MPBQ/MBSQ family SAM-binding methyltransferase profile domain-containing protein (VIT_00s0179g00300), Vitis vinifera

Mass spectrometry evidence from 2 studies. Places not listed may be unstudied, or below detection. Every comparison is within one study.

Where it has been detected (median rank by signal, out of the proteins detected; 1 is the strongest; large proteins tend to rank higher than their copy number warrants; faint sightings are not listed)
- leaf (Vitis vinifera with Grapevine red blotch virus); rank 350 of 3000 (1 study)
- young leaf; rank 320 of 2400 (1 study)
- leaf; rank 380 of 2900 (1 study)
- young leaf (Vitis vinifera with Grapevine red blotch virus); rank 350 of 2400 (1 study)
- leaf petiole (Vitis vinifera with Grapevine red blotch virus); rank 1100 of 4000 (1 study)
- leaf petiole; rank 1200 of 3900 (1 study)
- berry mesocarp; rank 710 of 1400 (1 study)

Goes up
- berry mesocarp of Niagara Rosada grapevine; post-veraison vs veraison: 1.9x (n=3)

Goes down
- berry mesocarp of Niagara Rosada grapevine; veraison vs pre-veraison: 1.9x (n=3)